## Plasmodium falciparum PF3D7_1304300 (Uncharacterized protein)

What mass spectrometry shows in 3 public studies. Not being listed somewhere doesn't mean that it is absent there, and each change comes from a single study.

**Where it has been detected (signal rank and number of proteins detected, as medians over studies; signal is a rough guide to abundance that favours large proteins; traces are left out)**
- gametocytes  no. 810 of 4300 (1 study)
- cultured cells  no. 1600 of 3800 (2 studies, 1500 to 1700)
- asexual blood stage (Plasmodium falciparum with Homo sapiens)  no. 2200 of 5900 (1 study)